== SusC homolog (BT_3569), Bacteroides thetaiotaomicron ==

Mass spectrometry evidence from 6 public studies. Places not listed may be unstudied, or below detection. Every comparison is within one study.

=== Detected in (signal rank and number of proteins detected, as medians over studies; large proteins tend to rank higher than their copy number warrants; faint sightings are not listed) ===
  cultured cells [#730 of 1900 (4 studies, 290 to 900)]
  cultured cells (Bacteroides thetaiotaomicron with Agathobacter rectalis) [#800 of 2000 (1 study)]

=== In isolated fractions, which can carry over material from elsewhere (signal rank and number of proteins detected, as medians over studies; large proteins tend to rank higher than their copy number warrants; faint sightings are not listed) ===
  cultured cells, outer membrane vesicles [#72 of 760 (1 study)]
  cultured cells, membranes [#370 of 3200 (1 study)]

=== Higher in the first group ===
  outer membrane vesicles from cultures of Bacteroides thetaiotaomicron VPI-5482 | glucose-6-phosphate dehydrogenase (BT1221) deletion vs wild type | 9.2-fold (n=5)
  whole cells of Bacteroides thetaiotaomicron VPI-5482 | BT1221 (G6PDH) deletion vs wild type | 17-fold (n=6)
  whole cells of Bacteroides thetaiotaomicron VPI-5482 | rokA (glucokinase) deletion vs wild type | 19-fold (n=5)
  whole cells of Bacteroides thetaiotaomicron VPI-5482 | rokA deletion in ppGpp0 background vs ppGpp0 alone | 8.8-fold (n=6)

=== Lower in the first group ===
  Bacteroides thetaiotaomicron VPI-5482 cultures in minimal medium | mucin vs glucose as sole carbon source | 1.8-fold (n=3)
  Bacteroides thetaiotaomicron VPI-5482 cultures in minimal medium | soy protein vs glucose as sole carbon source | 1.5-fold (n=3)
  total membrane fraction of Bacteroides thetaiotaomicron VPI-5482 cultured anaerobically in rich medium | bamH deletion vs wild type | 2.3-fold (n=3)
  whole cells of Bacteroides thetaiotaomicron VPI-5482 | ppGpp0 in rokA deletion vs rokA deletion alone | 1.9-fold (n=5)